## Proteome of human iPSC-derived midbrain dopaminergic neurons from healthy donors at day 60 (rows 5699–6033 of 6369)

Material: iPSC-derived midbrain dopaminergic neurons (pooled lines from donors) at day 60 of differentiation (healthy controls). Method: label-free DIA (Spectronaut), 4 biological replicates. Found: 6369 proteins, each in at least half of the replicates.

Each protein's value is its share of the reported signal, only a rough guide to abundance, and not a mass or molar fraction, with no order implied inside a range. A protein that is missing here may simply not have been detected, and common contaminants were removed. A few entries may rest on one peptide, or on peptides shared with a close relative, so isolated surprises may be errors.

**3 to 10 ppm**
• ABCC4
• ABHD4
• ABL1
• ACSF3
• ACTR3B
• ADAMTSL4
• ADCY6
• ADGRB3
• AKAP11
• ALG1
• ANKIB1
• ANKRD13A
• ANKRD13D
• ANKRD52
• ANLN
• ARHGAP18
• ARHGEF10
• ARHGEF18
• ARID2
• ARL14EP
• ASB6
• ATP2B2
• B3GALT6
• BOD1
• BRAP
• BTAF1
• C1orf226
• C2orf76
• C5orf22
• CACHD1
• CALCOCO2
• CALHM5
• CAMKMT
• CAND2
• CASP2
• CASP7
• CCDC127
• CCDC136
• CCDC186
• CCDC28B
• CD109
• CDC123
• CDC27
• CDH10
• CDK14
• CDKN1B
• CDR2L
• CERS4
• CFB
• CHTOP
• CIAO3
• CLIC6
• CNNM2
• CNOT4
• COQ6
• COQ8B
• COX18
• CPEB2/CPEB3
• CPEB4
• CPXM2
• CRIP1
• CRYBB1
• CSPG5
• CUL7
• CYP2S1
• DENND10
• DHX57
• DHX8
• DIDO1
• DKC1
• DLG5
• DMAC1
• DNAAF5
• DNAJC17
• DNMT1
• DOCK11
• DOCK3
• DOP1B
• DUS2
• EEF1AKMT2
• EHD2
• EIF1AD
• EMG1
• EOGT
• EPHB4
• EPS8L2
• ERI1
• EXOSC10
• EXOSC5
• EXT2
• EXTL2
• FAM120C
• FAM53C
• FASTKD5
• FAT3
• FBLN7
• FCSK
• FHOD3
• FMNL3
• FPGT
• FRG1
• GAB1
• GATAD2A
• GBP1
• GFM2
• GNA12
• GPAT3
• GTF2E2
• GTF2H2/GTF2H2C
• GTF3C5
• GXYLT1
• H2BC20P/H2BC19P
• HACE1
• HACL1
• HAUS2
• HDAC3
• ICMT
• IFT172
• IGFBP6
• IKBKB
• IMPACT
• ING1
• INIP
• INPP5K
• INTS10
• INTS13
• INTS14
• INTS8
• IPO11
• IRF3
• ISG15
• ISLR2
• KCND3
• KCTD2/KCTD5
• KCTD6
• KCTD7
• KIAA1549
• KLHL26
• KLHL9/KLHL13
• LAMA2
• LCP1
• LDHAL6B
• LETMD1
• LGI2
• LINC01545
• LRATD2
• LRP1B
• LRRC15
• LRRN1
• LRWD1
• LTBP4
• LTN1
• MAFG/MAFK
• MALSU1
• MAP2K3
• MAPK10
• MAPK8IP1
• MAPKAP1
• MAZ
• MCC
• MCUR1
• MED24
• MED28
• MED4
• MEIS1/MEIS2
• MEN1
• METTL13
• MGAT5
• MIEF1
• MOAP1
• MON1B
• MORF4L2
• MPHOSPH8
• MRFAP1L2
• MRTFB
• MTCL2
• MYL9
• MYO9A
• N4BP1
• NAT10
• NCAPG
• NEB
• NGEF
• NIFK
• NIP7
• NIPBL
• NOCT
• NOLC1
• NOS1AP
• NOTCH3
• NR1H3
• NSUN5
• NUB1
• ORMDL3
• PANK2/PANK3
• PARVB
• PCP4L1
• PDE1A
• PHKG1
• PHLDA3
• PIAS2
• PIGO
• PIK3R2
• PLA2G12A
• PLEKHO2
• POLB
• POMK
• POMT2
• PPP1R10
• PPP1R37
• PPP1R3F
• PRKCZ
• PRKG1
• PRPF38B
• PRSS23
• PRSS56
• PTPRK
• PTPRZ1
• QPCTL
• RABL2B
• RASAL2
• RASGRF2
• RBBP6
• RCHY1
• REEP3
• RGL2
• RIMS1
• RIOX2
• RIPK2
• RMDN2
• RNF14
• RNF31
• RPAP1
• RPF2
• RPL26L1
• RPS6KC1
• RPUSD2
• RPUSD4
• RYBP
• SAMD4A
• SCARF2
• SCUBE2
• SDK2
• SEMA6D
• SEMA7A
• SEPHS2
• SEPTIN4
• SETDB1
• SGCB
• SH3BP1
• SH3PXD2A
• SHB
• SHC2
• SIN3B
• SLC12A4
• SLC19A1
• SLC25A23
• SLC25A29
• SLC2A10
• SLC31A1
• SLC38A2
• SLC48A1
• SLIT2
• SMARCAD1
• SMARCD2
• SMC2
• SMCO3
• SMG7
• SMIM8
• SNTB1
• SNX14
• SOWAHC
• SOX2
• SPECC1
• SPEG
• SPINT1
• SRXN1
• SS18L1
• ST6GALNAC5
• STK25
• STK38
• STX2
• SUSD6
• SYNE2
• SYNE3
• SZT2
• TASOR
• TAX1BP1
• TEAD1/TEAD3
• TELO2
• TEX10
• TFE3
• THOC5
• TLE3
• TLE5
• TMEM132E
• TMEM141
• TMEM259
• TMEM50B
• TMUB2
• TPBGL
• TRADD
• TRAF6
• TRAPPC12
• TRAPPC6A
• TRIM26
• TRIM47
• TRIM56
• TRIP13
• TRPT1
• TRRAP
• TSEN34
• TTC28
• TTC8
• TTC9B
• UBE2Q1
• ULK3
• UNC13C
• UNC5C
• UTP14A
• VARS2
• VIRMA
• VMA22
• VOPP1
• VPS9D1
• WASHC2C
• WDR33
• WDR70
• WSB2
• WWTR1
• YRDC
• ZFYVE27
• ZMYM2
• ZNF346
• ZNF598